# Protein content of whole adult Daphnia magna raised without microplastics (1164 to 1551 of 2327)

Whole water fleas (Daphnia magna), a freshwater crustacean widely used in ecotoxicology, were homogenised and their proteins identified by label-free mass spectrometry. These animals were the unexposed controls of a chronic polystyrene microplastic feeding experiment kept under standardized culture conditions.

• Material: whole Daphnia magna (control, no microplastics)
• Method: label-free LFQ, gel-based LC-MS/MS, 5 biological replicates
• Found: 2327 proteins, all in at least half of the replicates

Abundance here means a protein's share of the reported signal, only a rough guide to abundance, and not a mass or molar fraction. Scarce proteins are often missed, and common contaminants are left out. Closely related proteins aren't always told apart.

Gene or accession	Protein	Abundance (ppm)	Seen in
A0A0P5J084	Clip-domain serine protease	52	5/5
APZ42_020915	2-oxoisovalerate dehydrogenase subunit alpha	52	5/5
APZ42_013590	Glutathione S-transferase zeta	52	5/5
APZ42_014010	Uncharacterized protein	52	5/5
A0A0N8C887	Uncharacterized protein	52	5/5
APZ42_020317	EF-hand domain-containing protein	52	5/5
APZ42_032295	Uncharacterized protein	52	5/5
APZ42_020500	DnaJ subfamily C member 3	52	5/5
APZ42_021690	Guanine nucleotide binding protein, q polypeptide	52	5/5
APZ42_020868	Transcription factor ETV6-like protein	52	5/5
APZ42_017611	Lamina-associated polypeptide	52	5/5
APZ42_027467	Brain chitinase and chia	52	5/5
A0A0P5SMH8	Importin-5	52	5/5
APZ42_033795	UDP-glucuronosyltransferase	52	5/5
APZ42_028966	UBX domain-containing protein	52	5/5
APZ42_029021	Importin subunit alpha	51	5/5
APZ42_013674	G_PROTEIN_RECEP_F1_2 domain-containing protein	51	3/5
A0A0P6DG99	Pre-mRNA-processing-splicing factor	51	5/5
APZ42_015453	CUB domain-containing protein	51	5/5
A0A0P4WUH2	AFG3 protein 1	51	5/5
APZ42_027381	F-actin-capping protein subunit beta	51	5/5
APZ42_011066	Chorion peroxidase	51	5/5
APZ42_016913	Pentatricopeptide repeat-containing protein 2, mitochondrial	51	5/5
A0A0P5EI12	V-type proton ATPase subunit a	51	5/5
APZ42_024865	3-hydroxyanthranilate 3,4-dioxygenase	51	5/5
EOG090X0F73	EOG090X0F73	51	5/5
APZ42_011758	Gamma-interferon-inducible lysosomal thiol reductase	51	5/5
APZ42_028072	NSFL1 cofactor p47	51	5/5
OUZ56_007422	Dna-damage inducible protein ddi1	50	5/5
A0A0N8AHA6	Beta-galactosidase-1 protein 2	50	5/5
APZ42_023865	Dihydrolipoamide acetyltransferase component of pyruvate dehydrogenase complex	50	5/5
APZ42_028863	Cellular retinoic acid-binding protein 2	50	5/5
APZ42_025710	OCIA domain-containing protein 1	50	5/5
APZ42_019116	Phosphatidylinositol-binding clathrin assembly protein	50	5/5
A0A0P5NKM6	Methionine aminopeptidase 2	50	5/5
A0A0P5MXW1	Nuclear pore complex protein Nup155	50	5/5
A0A0P6FIA8	Heme-binding protein	50	5/5
APZ42_021401	2-amino-3-carboxymuconate-6-semialdehyde decarboxylase	50	5/5
APZ42_018625	Phytanoyl-CoA dioxygenase domain-containing protein	50	5/5
APZ42_029276	Putative 9.2 kDa midgut protein	50	5/5
APZ42_026921	Peptidylprolyl isomerase	50	5/5
APZ42_033729	Glyco_transf_20 domain-containing protein	50	5/5
APZ42_030803	DOMON domain-containing protein	49	5/5
APZ42_031668	Glycogen synthase kinase-3 beta	49	5/5
APZ42_020058	Cral/trio domain-containing protein	49	5/5
APZ42_015834	Ubiquitin-conjugating enzyme E2 G1	49	5/5
A0A0P5A3G8	Calcyclin-binding protein	49	5/5
APZ42_027330	DOMON domain-containing protein	49	5/5
APZ42_028282	Signal recognition particle receptor subunit alpha	49	5/5
APZ42_017481	Prefoldin subunit 5	49	5/5
APZ42_025598	AAA family protein Bor	48	5/5
OUZ56_019182	Eukaryotic translation initiation factor 3 subunit F	48	5/5
APZ42_014016	Myotrophin	48	4/5
APZ42_029343	Protein disulfide-isomerase	48	5/5
APZ42_020221	Integrin-linked protein kinase	48	5/5
APZ42_028345	NADH dehydrogenase [ubiquinone] 1 beta subcomplex subunit 9	48	5/5
APZ42_016990	Multidrug resistance-associated protein lethal(2)03659	48	5/5
A0A0N8C3I7	PERQ amino acid-rich with GYF domain-containing protein	48	5/5
APZ42_028116	ATP-dependent RNA helicase DDX42	48	5/5
APZ42_015929	Histone-arginine methyltransferase CARMER	48	5/5
APZ42_023529	Eukaryotic translation initiation factor 4E	47	5/5
EOG090X0ILG	EOG090X0ILG	47	5/5
EOG090X0DLH	ADP-ribosylation factor protein 8B-A	47	5/5
A0A0N8B808	Ataxin-2	47	5/5
A0A0N8CGT9	Dynamin-2 protein	47	5/5
APZ42_027337	Heterogeneous nuclear ribonucleoprotein K	47	5/5
APZ42_013606	TRK-fused protein	47	5/5
A0A0P5SE81	AP-1 complex subunit gamma	47	5/5
APZ42_020053	Putative RNA-binding protein squid	47	5/5
APZ42_030786	VIT domain-containing protein	47	5/5
APZ42_030841	Uncharacterized protein	47	5/5
APZ42_031265	Ras suppressor protein	47	5/5
APZ42_021038	Cysteine and glycine-rich protein	46	5/5
A0A0P6DC73	Carnitine O-acetyltransferase	46	5/5
A0A0N8CCW5	U2 snRNP auxiliary factor large subunit	46	5/5
A0A0P6GBF2	Eukaryotic translation initiation factor 4B	46	5/5
APZ42_013392	Putative hydroxypyruvate isomerase	46	5/5
A0A0N8D1G8	Short/branched chain specific acyl-CoA dehydrogenase, mitochondrial	46	5/5
A0A0P5NL29	Uncharacterized protein	46	5/5
APZ42_011797	Putative DAZ-associated protein 1	46	5/5
A0A482DII4	ATP-binding cassette sub-family D member 2-like	46	5/5
APZ42_012030	Piwi protein 2	46	5/5
EOG090X0F26	Mesencephalic astrocyte-derived neurotrophic factor homolog	45	5/5
APZ42_024915	Glycosyltransferase 25 domain containing 2 (GLT25D2), mRNA protein	45	5/5
APZ42_015252	Transmembrane emp24 domain-containing protein eca	45	5/5
A0A0P5K688	Uncharacterized protein	45	5/5
APZ42_032512	Leucine-rich repeat-containing protein 59	45	5/5
APZ42_011907	Chitin-binding type-4 domain-containing protein	45	5/5
EOG090X097L	very-long-chain enoyl-CoA reductase	45	5/5
APZ42_018887	Glycosyl hydrolase family 13 catalytic domain-containing protein	45	4/5
A0A0P5UF58	Prostaglandin-H2 D-isomerase	45	5/5
A0A0P5BRV5	Mitogen-activated protein kinase	45	5/5
APZ42_024006	Secreted protein	45	5/5
A0A0P5ALR0	D.coding region cloned by GAL4 enhancer trap line	45	5/5
APZ42_019065	Oxidoreductase GLYR1	44	5/5
APZ42_029162	Ferritin	44	5/5
A0A0P6EKP1	ATP-binding cassette sub-family B member	44	5/5
A0A0P4ZWX2	Uridine 5-monophosphate synthase	44	5/5
OUZ56_019298	Uncharacterized protein	44	4/5
APZ42_001860	Fibronectin type-III domain-containing protein	44	5/5
A0A0P6FZT1	Sulfotransferase sult	44	5/5
APZ42_028344	Uncharacterized protein	44	5/5
A0A0N8B824	Imidazolonepropionase	44	5/5
EOG090X03S1	Serine/threonine-protein phosphatase 5	44	5/5
A0A0P5RGZ2	Calcium/calmodulin-dependent protein kinase kinase	43	5/5
APZ42_026290	ER membrane protein complex subunit 1	43	5/5
APZ42_014917	Glutathione S-transferase kappa	43	5/5
APZ42_022228	Vesicle-fusing ATPase	43	5/5
A0A0P6FY31	Succinate dehydrogenase [ubiquinone] iron-sulfur subunit, mitochondrial	43	5/5
APZ42_018965	Enoyl-CoA hydratase domain-containing protein 2, mitochondrial	43	5/5
APZ42_010946	Motile sperm domain-containing protein 2	43	5/5
APZ42_016751	Acyl-coenzyme A oxidase	43	5/5
APZ42_016752	Outer dense fiber protein 3	43	5/5
APZ42_012710	Arp2/3 complex 34 kDa subunit	43	5/5
A0A0P5K331	Alpha-amylase	43	5/5
A0A0N8E3P4	ZM domain-containing protein	43	5/5
A0A0P5SCD5	Transmembrane 9 superfamily member	43	5/5
A0A0P5VY00	COP9 signalosome complex subunit 7a	43	5/5
APZ42_028757	DUF4789 domain-containing protein	43	5/5
A0A162D0D4	Zinc carboxypeptidase	43	4/5
APZ42_018313	Uncharacterized protein	43	5/5
APZ42_021624	Serine/threonine-protein phosphatase	42	5/5
APZ42_016346	Cadherin-23	42	5/5
APZ42_016705	Galactokinase	42	5/5
APZ42_013663	Glucosylceramidase	42	5/5
EOG090X08W6	Deoxyribose-phosphate aldolase	42	5/5
APZ42_024540	Ferritin	42	5/5
APZ42_023823	Ubiquinone biosynthesis protein	42	5/5
APZ42_017480	Chitin deacetylase 9	42	5/5
APZ42_022452	Src substrate cortactin	42	5/5
A0A0P5KWP8	Xaa-Pro aminopeptidase	42	5/5
APZ42_015076	C3 and PZP alpha-2-macroglobulin domain-containing protein	42	5/5
A0A0P5XVS6	L-2-hydroxyglutarate dehydrogenase, mitochondrial	41	5/5
A0A0P6F6L6	Putative Clip-domain serine protease	41	5/5
APZ42_014871	Mitochondrial 2-oxoglutarate/malate carrier protein	41	5/5
APZ42_031978	Neuroblast differentiation-associated protein AHNAK	41	5/5
APZ42_032597	Dystrophin major muscle	41	5/5
Ldh	L-lactate dehydrogenase	41	5/5
A0A0P5K350	Uncharacterized protein	41	5/5
APZ42_012615	Ras GTP-binding protein Rho1	41	5/5
APZ42_014870	Thyrotropin-releasing hormone-degrading ectoenzyme	41	5/5
A0A0P6G639	Signal recognition particle 19 kDa protein	41	5/5
EOG090X00GC	EOG090X00GC	41	5/5
APZ42_024848	ZP domain-containing protein	41	5/5
A0A0P5E380	UPF0160 protein MYG1, mitochondrial	41	5/5
APZ42_021348	Cuticular protein analogous to peritrophins 3-D	41	5/5
A0A0N8AS31	Glutathione S-transferase 1-1	41	5/5
A0A0N8BYK9	Septin-type G domain-containing protein	41	5/5
APZ42_018681	Chromatin assembly factor 1 subunit B	40	5/5
A0A0P5QLQ7	Dihydrolipoamide acetyltransferase component of pyruvate dehydrogenase complex	40	5/5
A0A0P5IEM8	6-phosphofructo-2-kinase/fructose-2, 6-biphosphatase 1 splice variant	40	5/5
APZ42_019437	Acidic mammalian chitinase	40	5/5
APZ42_022509	Phosphoribosyl pyrophosphate synthase-associated protein	40	5/5
APZ42_020653	Ribosome biogenesis regulatory protein	40	5/5
APZ42_034381	26S proteasome non-ATPase regulatory subunit	40	5/5
A0A0N8EDG8	DUF4789 domain-containing protein	40	5/5
APZ42_028322	Lon protease homolog, mitochondrial	40	5/5
EOG090X03VW	Signal recognition particle 54 kDa protein	40	5/5
APZ42_027426	Thiopurine S-methyltransferase	40	5/5
APZ42_013212	Enhancer of rudimentary homolog	40	5/5
APZ42_018096	2-amino-3-ketobutyrate Coenzyme A ligase	40	5/5
APZ42_022565	Aminoacyl tRNA synthase complex-interacting multifunctional protein	40	5/5
A0A0P4XJJ1	Septin-7	39	5/5
APZ42_032137	Alanine--glyoxylate aminotransferase 2, mitochondrial	39	5/5
APZ42_032827	Serine/threonine protein phosphatase 2A regulatory subunit	39	5/5
APZ42_013175	Enhancer of mRNA-decapping protein	39	5/5
APZ42_027257	Hu li tai shao-like protein	39	5/5
EOG090X0HR1	EOG090X0HR1	39	5/5
APZ42_029557	Putative Collagen alpha-1(XXV) chain	39	5/5
APZ42_015833	Glutathione S-transferase 3, mitochondrial	39	4/5
A0A0P5IYY1	Uncharacterized protein	39	5/5
A0A0P5L2Y6	Uncharacterized protein	39	4/5
A0A0P5H2L7	Collagen alpha-1(XI) chain	39	5/5
A0A0P6FDN6	Myb-binding protein 1A	39	5/5
APZ42_030649	Sortilin-related receptor	39	5/5
A0A0P5Q5V5	Tubulin tyrosine ligase family, member	39	5/5
APZ42_030571	Peptide-methionine (R)-S-oxide reductase	39	5/5
APZ42_024144	Acyl-CoA-binding protein	38	5/5
A0A164RLI1	Tumor protein D54	38	5/5
APZ42_020747	CDV3 B protein	38	5/5
A0A0P5E639	Serine/threonine protein kinase	38	5/5
APZ42_029149	Acylphosphatase-2	38	5/5
APZ42_021938	Eukaryotic translation initiation factor 2A	38	5/5
A0A0P5CD15	Troponin I, slow skeletal muscle	38	5/5
APZ42_022909	Glucose-6-phosphate 1-dehydrogenase	38	5/5
APZ42_021635	Proteasome subunit alpha type	38	5/5
A0A0P5BG46	Alpha-parvin	38	5/5
A0A0P4WXA1	Isobutyryl-CoA dehydrogenase, mitochondrial	38	3/5
APZ42_023360	Simliar to lola-like protein	38	5/5
APZ42_025210	Coatomer subunit zeta	38	5/5
OUZ56_004741	AP-1 complex subunit mu-1	37	5/5
EOG090X0IRH	Prefoldin subunit 3	37	5/5
A0A0P5MDD1	Acid trehalase protein 1	37	4/5
A0A164QRG7	Collagen alpha-1(IX) chain	37	5/5
A0A0P5ZWY1	SUMO-activating enzyme subunit	37	5/5
APZ42_018669	Putative ADP-ribosylation factor-binding protein GGA1	37	5/5
APZ42_011064	Ferric-chelate reductase 1	37	4/5
APZ42_019897	Midline fasciclin	37	5/5
A0A0P6DFR5	Cytochrome P450 3A40	37	5/5
APZ42_020647	Ribokinase	37	5/5
APZ42_028319	Agrin	37	5/5
APZ42_030619	Thioredoxin domain-containing protein	37	5/5
EOG090X02QX	Nucleolar GTP-binding protein 1	37	5/5
A0A0P5RAE3	LIM domain and actin-binding protein	37	5/5
APZ42_027867	Eukaryotic translation initiation factor 1A	36	5/5
APZ42_012709	Histone deacetylase	36	5/5
APZ42_023743	Cytosolic purine 5-nucleotidase	36	5/5
A0A0P5E112	Catenin alpha-2	36	5/5
APZ42_024254	Oligopeptidase A	36	5/5
A0A0P5QDS1	O-mannosyl-transferase	36	5/5
APZ42_019808	Phosphatidylinositol transfer protein alpha	36	5/5
OUZ56_003485	Protein RER1	36	5/5
APZ42_015353	Uncharacterized protein	36	5/5
APZ42_020003	CUB domain-containing protein	36	5/5
APZ42_015979	Ribose-phosphate pyrophosphokinase 1	36	5/5
APZ42_012183	Monocarboxylate transporter 3	36	5/5
A0A0P5IX11	Ubiquitin carboxyl-terminal hydrolase FAF	36	5/5
APZ42_014672	Ubiquitin-conjugating enzyme E2-17 kDa	36	3/5
APZ42_024553	4-aminobutyrate aminotransferase, mitochondrial	36	5/5
APZ42_024496	DOMON domain-containing protein	36	5/5
A0A0P5HW16	Cytochrome c1, heme protein, mitochondrial	35	5/5
A0A0P5I920	Uncharacterized protein	35	5/5
APZ42_032142	Putative Pyridoxine-5-phosphate oxidase	35	4/5
APZ42_021388	Aromatic-L-amino-acid decarboxylase	35	5/5
APZ42_015807	3-hydroxyisobutyryl-CoA hydrolase, mitochondrial	35	5/5
A0A0P6G8V5	Sphingomyelin phosphodiesterase	35	5/5
A0A0N8B775	Annexin A4	35	4/5
APZ42_013550	Ran-binding protein 17	35	5/5
APZ42_027288	NADH dehydrogenase [ubiquinone] 1 alpha subcomplex subunit 2	35	4/5
APZ42_019529	Partner of Y14 and mago	35	5/5
APZ42_023439	Calcium/calmodulin-dependent protein kinase type	35	5/5
APZ42_028629	glutamate carboxypeptidase II	35	5/5
APZ42_011331	LA-related protein 1	35	5/5
A0A0P5FJ57	NADH dehydrogenase [ubiquinone] flavoprotein 2, mitochondrial	35	5/5
EOG090X07TT	deoxyhypusine synthase	35	5/5
APZ42_018402	Lysophospholipid acyltransferase	35	5/5
APZ42_021627	Ferrochelatase	35	5/5
A0A0P6H1F2	Cuticlin-1	35	4/5
APZ42_019226	NADH dehydrogenase (Ubiquinone) B16.6 subunit	35	5/5
A0A0P6BZ76	Aminopeptidase	35	5/5
EOG090X0B9X	Dolichol-phosphate mannosyltransferase subunit 1	34	5/5
EOG090X0AVX	Eukaryotic translation initiation factor 2 subunit 2	34	5/5
A0A0P5YWX1	Uncharacterized protein	34	5/5
APZ42_030840	Putative A disintegrin and metalloproteinase with thrombospondin motifs 2	34	5/5
APZ42_032825	NADH dehydrogenase (Ubiquinone) 13 kDa B subunit	34	5/5
APZ42_026626	Protein RCC2	34	5/5
A0A0P6DJ49	Uncharacterized protein	34	5/5
APZ42_022053	Intron-binding protein aquarius	34	5/5
APZ42_015541	Stathmin-3	34	5/5
A0A0P5RKM4	Neutral ceramidase	34	5/5
A0A0N8B9V4	Macrophage migration inhibitory factor	34	5/5
A0A0P5PXL0	Nuclear pore complex-associated intranuclear coiled-coil protein tpr	34	5/5
APZ42_012181	MICOS complex subunit MIC13	34	5/5
APZ42_015149	Serine/threonine protein phosphatase 2A regulatory subunit	34	5/5
APZ42_029335	Integrin alpha-PS2	34	5/5
EOG090X04A7	Serrate RNA effector molecule homolog	34	5/5
A0A0P5VUW1	Class b scavenger receptor cd36 domain	34	4/5
APZ42_024670	Transforming protein RhoA	34	5/5
APZ42_017962	Uncharacterized protein	34	5/5
A0A0P5JSQ0	Iron-responsive element binding protein 2 variant	34	5/5
APZ42_029059	Sperm-specific dynein intermediate chain 1	34	5/5
A0A0P5YWD3	Fasciclin-1 fasciclin i fas i fcn	34	5/5
APZ42_026922	Coronin	34	5/5
A0A0P5JVB7	Delta(3,5)-Delta(2,4)-dienoyl-CoA isomerase, mitochondrial	34	5/5
APZ42_011833	Methionine adenosyltransferase 2 subunit beta	34	5/5
A0A0P4ZKQ7	Cubilin	34	5/5
A0A0P5RP69	Endophilin-A2	34	5/5
APZ42_022907	RuvB-like helicase	34	5/5
A0A0P5MRU6	Polypeptide N-acetylgalactosaminyltransferase	34	5/5
APZ42_023582	Protein SSUH2	33	5/5
APZ42_029433	Cuticle protein	33	4/5
APZ42_029902	WD repeat-containing protein 61	33	5/5
APZ42_021643	Splicing factor 3A subunit	33	5/5
APZ42_034297	Proteasomal ubiquitin receptor ADRM1	33	5/5
A0A0P4WKS0	Uncharacterized protein	33	5/5
APZ42_015380	tRNA (Cytosine(34)-C(5))-methyltransferase	33	5/5
APZ42_034547	ADP ribosylation factor protein	33	5/5
APZ42_019007	Tubulin alpha-1 chain	33	5/5
EOG090X032C	EOG090X032C	33	5/5
APZ42_032738	N-alpha-acetyltransferase	33	5/5
APZ42_023165	ROP protein	33	5/5
APZ42_033549	Sulfotransferase family cytosolic 1B member	33	5/5
A0A0P5GY13	Eukaryotic translation initiation factor 4 gamma	33	5/5
APZ42_023903	Dynactin subunit 1 kDa dynein-associated polypeptide dp-150 dap-150 protein glued	33	5/5
APZ42_022619	GrpE protein homolog	33	5/5
APZ42_024479	Uncharacterized protein	33	4/5
A0A0P5B001	ATP-dependent RNA helicase DDX4	33	5/5
A0A0P5Y8C1	Sec1 family domain-containing protein	33	5/5
APZ42_017100	CHK domain-containing protein	33	5/5
A0A0P6DFQ7	Legumain	32	5/5
APZ42_020492	Tubulointerstitial nephritis antigen	32	5/5
A0A0P5JW54	ATP-dependent Clp protease ATP-binding subunit clpX, mitochondrial	32	5/5
APZ42_022613	Cuticular protein	32	5/5
APZ42_011462	Disulfide-isomerase A5	32	5/5
APZ42_025954	Guanine nucleotide binding protein, beta subunit	32	5/5
A0A164Z5N1	Heterogeneous nuclear ribonucleoprotein H	32	5/5
APZ42_024907	Glycosyltransferase 25 family member	32	5/5
A0A0P5MZ49	Vitellogenin-1	32	5/5
APZ42_028283	Ubiquitin modifier-activating enzyme 5	32	5/5
A0A0N8DAS4	PPIase cyclophilin-type domain-containing protein	32	5/5
APZ42_029340	Protein unc-45 A	32	5/5
EOG090X02G1	Mannosyl-oligosaccharide glucosidase	32	5/5
A0A0P5Y5B8	Retrovirus-related Pol polyprotein from	31	5/5
EOG090X0AQH	EOG090X0AQH	31	5/5
A0A0P5B5Y6	Bifunctional ATP-dependent dihydroxyacetone kinase/FAD-AMP lyase (Cyclizing)	31	5/5
A0A0P5MEG8	Fibrillin-1	31	4/5
APZ42_017161	Vitelline membrane outer layer protein 1	31	5/5
APZ42_020789	Estradiol 17-beta-dehydrogenase 12-B	31	5/5
APZ42_028521	Carboxylic ester hydrolase	31	5/5
APZ42_019443	Enhancer of sevenless 2B protein	31	5/5
APZ42_013308	Putative Cystatin	31	5/5
APZ42_030077	Epidermal growth factor receptor kinase substrate 8 2-like protein	31	5/5
A0A0P5HYB3	NADH dehydrogenase [ubiquinone] iron-sulfur protein 4, mitochondrial	31	5/5
APZ42_031401	Uncharacterized protein	30	5/5
A0A0P5NE23	Sodium/calcium exchanger	30	4/5
A0A0P5Y872	Cysteine desulfurase, mitochondrial	30	5/5
APZ42_026128	Prefoldin subunit	30	5/5
APZ42_019734	Chymotrypsin elastase family member 2A	30	4/5
APZ42_034123	Acyl-coenzyme A oxidase	30	5/5
APZ42_028942	NADH dehydrogenase [ubiquinone] 1 beta subcomplex subunit	30	4/5
A0A0P5MC83	Apoptosis-inducing factor	30	5/5
APZ42_011252	Uridine phosphorylase 1	30	5/5
APZ42_021634	RNA-binding protein 1	30	5/5
APZ42_022855	Early endosome antigen 1-like protein	30	5/5
APZ42_013867	Angiotensin-converting enzyme	30	5/5
APZ42_021695	Ubiquitin thioesterase OTU1	30	5/5
A0A0P5PPK8	Gamma-glutamyltranspeptidase 1	30	5/5
APZ42_029135	Histone H2A	30	5/5
APZ42_018426	Contactin-associated 2-like protein	30	5/5
OUZ56_009251	ATP-binding cassette sub-family F member 3	30	5/5
APZ42_015075	Anion exchange protein	30	5/5
APZ42_017131	SH3 domain-binding glutamic acid-rich protein 2	30	4/5
APZ42_018311	Muscle-specific-like protein	30	5/5
APZ42_017858	T-complex 11 protein 1-like protein	30	5/5
APZ42_021733	Angiotensin-converting enzyme	30	5/5
APZ42_018880	Chymotrypsin-C	30	4/5
EOG090X0EEC	EOG090X0EEC	30	5/5
APZ42_026508	Survival of motor neuron-related-splicing factor 30	29	3/5
APZ42_032546	Thioredoxin protein 1	29	5/5
A0A0P5FIU7	Copper-zinc cu-zn superoxide dismutase-like protein	29	4/5
A0A0N8D135	V-type proton ATPase subunit D	29	5/5
A0A0N8B701	Kyphoscoliosis peptidase	29	5/5
APZ42_032826	Pancreatic lipase-related protein 2	29	3/5
EOG090X05J1	EOG090X05J1	29	5/5
A0A0P5BFE9	Putative Cathepsin o	29	5/5
APZ42_019392	Plexin domain-containing protein 1	29	5/5
APZ42_017598	HEAT repeat-containing protein 5B	29	5/5
APZ42_024107	Dynein light intermediate chain	29	5/5
APZ42_030507	Pre-mRNA-splicing factor ATP-dependent RNA Helicase DHX15	28	5/5
A0A164Q9C4	von Willebrand factor (VWF) type C domain protein	28	5/5
APZ42_032612	3,2-trans-enoyl-CoA isomerase	28	5/5
EOG090X07AW	EOG090X07AW	28	5/5
APZ42_020226	MICOS complex subunit	28	4/5
APZ42_018745	Double oxidase: two peroxidase domains	28	5/5
APZ42_019804	Monoglyceride lipase	28	5/5
EOG090X07LH	Mannose-6-phosphate isomerase	28	5/5
APZ42_023579	Transmembrane 9 superfamily member	28	5/5
APZ	Tribolium castaneum nicotinic acetylcholine receptor subunit alpha10	28	5/5
APZ42_017125	C1q and tumor necrosis factor-related 2-like protein	28	5/5
A0A0P5QHX1	Serine/threonine-protein phosphatase 6 regulatory subunit	28	5/5
APZ42_015898	Serine hydrolase	28	4/5
A0A0P4Z770	Proteasome subunit beta type-3	28	5/5
APZ42_028323	NADH dehydrogenase [ubiquinone] iron-sulfur protein 7, mitochondrial	28	5/5
APZ42_015345	Charged multivesicular body protein 4B	28	5/5
APZ42_011126	Tricarboxylate transport protein	28	5/5
A0A0P6ADS8	2,4-dienoyl-CoA reductase, mitochondrial	28	5/5
APZ42_015844	Uncharacterized protein	28	4/5
A0A162CCQ7	NADH dehydrogenase [ubiquinone] 1 alpha subcomplex subunit 12	28	5/5
APZ42_030620	Replication protein A subunit	28	5/5
APZ42_011847	ADP-ribosylation factor GTPase-activating protein	28	5/5
APZ42_023760	Glutathione S-transferase theta-1	28	5/5
A0A0P6H1V3	Cytosolic iron-sulfur protein assembly protein ciao1-A	28	5/5
APZ42_030652	Purine-rich binding protein-alpha	28	5/5
EOG090X08PK	Protein farnesyltransferase/geranylgeranyltransferase type-1 subunit alpha	28	5/5
APZ42_024146	Glutamine--tRNA ligase	27	5/5
APZ42_016952	Methylosome subunit pICln	27	4/5
APZ42_024398	Licorne	27	5/5
APZ42_023953	Translocation protein SEC63	27	5/5
APZ42_011769	Guanine nucleotide-binding protein G(O) subunit alpha 1	27	5/5
APZ42_032309	Peptidylprolyl isomerase	27	4/5
APZ42_028193	Lysosomal Pro-X carboxypeptidase	27	5/5
APZ42_018391	Papilin	27	5/5
APZ42_017965	Beta-hexosaminidase	27	5/5
inx	Innexin	27	5/5
APZ42_033002	Calcium-activated chloride channel regulator 4, 30 kDa form	27	5/5
APZ42_013182	UDP-glucuronosyltransferase	27	5/5
A0A0P5Y056	Ezrin-moesin-radixin	27	4/5
APZ42_016092	Glutaredoxin-2, mitochondrial	27	5/5